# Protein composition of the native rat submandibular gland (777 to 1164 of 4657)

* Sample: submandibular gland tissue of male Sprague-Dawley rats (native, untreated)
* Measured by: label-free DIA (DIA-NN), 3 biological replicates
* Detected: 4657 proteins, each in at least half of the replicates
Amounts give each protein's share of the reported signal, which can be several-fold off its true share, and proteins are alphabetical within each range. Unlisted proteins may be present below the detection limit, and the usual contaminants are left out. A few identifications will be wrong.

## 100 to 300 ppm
* Aars1
* Aass
* Abcf1
* Abo
* Acads
* Aco1
* Acot2
* Acp1
* Acsf2
* Acsl1
* Actr1a
* Acy1a
* Adk
* Aga
* Agfg2
* Ahcy
* Ahsa1
* Aifm1
* Akr1b1
* Akr7a2
* Alcam
* Aldh18a1
* Aldh1a2
* Alg5
* Alyref
* Anpep
* Ap1g1
* Ap1m2
* Ap2a2
* Ap3b1
* Ap3m1
* Apba3
* Apmap
* Apoa1
* Arfip1
* Arfip2
* Arpc1b
* Arpc3
* Arpc5
* Arsb
* Arvcf
* Aspn
* Atp5f1c
* Atp5me
* Atp5mf
* Atp5po
* Atp6v1b2
* Atp6v1g1
* Baiap2
* Banf1
* Bcap31
* Bgn
* Btf3
* C1h11orf58
* C1qbp
* Ca1
* Ca3
* Cand1
* Capn2
* Capns1
* Capza1
* Cars1
* Cav1
* Cbr3
* Ccdc47
* Cct4
* Cd81
* Cd9
* Cenpv
* Ces1c
* Cgref1
* Chchd3
* Chdh
* Chmp4b
* Ckap4
* Clptm1
* Cmbl
* Cnbp
* Cnot3
* Cnpy2
* Col4a1
* Col5a1
* Col5a2
* Col7a1
* Coro1b
* Cox6c2
* Cox7a2
* Cox7a2l
* Cpq
* Creld2
* Ctnnb1
* Cttn
* Cuta
* Dag1
* Dazap1
* Dctn2
* Ddah1
* Ddb1
* Ddx1
* Denr
* Dhrs4
* Dlg1
* Dnaja2
* Dnajb11
* Dnm2
* Dock5
* Dpm1
* Dpp7
* Dpt
* Dpyd
* Dsg2
* Dync1i2
* Eci2
* Egf
* Eif1a
* Eif1ax
* Eif3d
* Eif3i
* Eif3l
* Eif5
* Elapor1
* Elavl1
* Emc7
* Enpp3
* Epb41l2
* Epcam
* Eps8l2
* Ergic3
* Ero1a
* Etfdh
* Ethe1
* Ewsr1
* Fabp5
* Fahd1
* Fahd2a
* Fam3c
* Farp1
* Farsa
* Fbp2
* Fga
* Fgg
* Folr1
* Fubp1
* Gabarapl2
* Gale
* Galm
* Galnt3
* Galnt5
* Gcdh
* Gcn1
* Ggct
* Glrx3
* Gmppa
* Gmppb
* Gnas
* Gnb1
* Gpd1l
* Gpt
* Gpx7
* Gspt1
* Gsr
* Gstm2
* Hdac6
* Hdgf
* Hira
* Hmgb2
* Hmgcl
* Hmgn2
* Hnrnpa1
* Hnrnpr
* Hp1bp3
* Hsd11b2
* Hspb1
* Hspb8
* Htra2
* Ide
* Idh3B
* Idh3g
* Ifi30
* Igh-1a
* Ighm
* Impdh1
* Inhca
* Isoc1
* Itgb1
* Itpa
* Khdrbs1
* Khsrp
* Kif5b
* Klk12
* Lama2
* Lama5
* Lamb2
* Lamp1
* Lamp2
* Lap3
* Larp1
* Lars1
* Lgals3
* Lima1
* Lin7c
* Lonp1
* Lrpprc
* Lsm3
* Lta4h
* Luc7l2
* Man1a1
* Man2b1
* Manf
* Map1
* Map2k1
* Mars1
* Mbnl2
* Mfap2
* Mgat2
* Mlycd
* Mms19
* Mmut
* Mri1
* Mtap
* Mtdh
* Mug1
* Myadm
* Myh14
* Myl6
* Ndufa8
* Ndufb6
* Ndufs6
* Ndufv3
* Nherf1
* Nipsnap2
* Nomo1
* Nop58
* Npepps
* Nsfl1c
* Nubp2
* Nucb1
* Nucks1
* Nudt5
* Osbp
* Pabpn1
* Pafah1b1
* Pafah1b3
* Pak2
* Pam
* Papss1
* Papss2
* Pcmt1
* Pdap1
* Pdcd6ip
* Pdhx
* Pdxk
* Pecr
* Pepd
* Pfdn2
* Pfkm
* Pgls
* Pgm1
* Pgp
* Phb2
* Pik3ap1
* Pitpna
* Plcb4
* Plg
* Ppp1cb
* Ppp2ca
* Preb
* Prkar1a
* Prkar2a
* Prom2
* Prpf19
* Prps1
* Psma2
* Psma3
* Psma7
* Psmb3
* Psmb6
* Psmc2
* Psmd14
* Psmd7
* Ptgr2
* Pttg1ip
* Purb
* Rab18
* Rab5b
* Rabgap1
* Rad23a
* Rars1
* Rbbp7
* Rbm47
* Rbmx
* Rdx
* Rexo2
* Rida
* RT1-Aw2
* Rtcb
* S100a11
* Sap18
* Sar1a
* Sdf2l1
* Sdhc
* Sec11a
* Sec22b
* Sec24c
* Sec62
* Sec63
* Sel1l
* Selenbp1
* Sephs1
* Septin7
* Serpina3n
* Serpinh1
* Sf1
* Sf3b1
* Sf3b2
* Sfpq
* Skic8
* Skp1
* Slc25a13
* Slc25a20
* Slc30a5
* Slc43a1
* Snrnp70
* Snrpd2
* Snrpd3
* Snrpg
* Snu13
* Snx1
* Snx3
* Sorbs2
* Sptan1
* Srp54
* Srp68
* Srp72
* Srp9
* Srsf11
* Srsf7
* Ssb
* St6gal1
* Stard10
* Stk24
* Stx7
* Sub1
* Sumo1
* Syap1
* Sypl1
* Tars1
* Tbl2
* Tcn2
* Thy1
* Timm13
* Tln1
* Tmed2
* Tmed3
* Tmed4
* Tmem30a
* Tmem33
* Tmem87a
* Tmpo
* Tor1aip2
* Tpd52l2
* Tpm1
* Tpp1
* Tpp2
* Tpt1
* Tra2b
* Tspan13
* Tspan6
* Ttgn1
* Twf1
* Uap1
* Ube2i
* Ube2k
* Ube2m
* Ube2z
* Ubfd1
* Uqcrh
* Usp5
* Utrn
* Vars1
* Vwa5a
* Wars1
* Xdh
* Yars1
* Ybx1
* Ywhab
* Ywhag
* Zbed5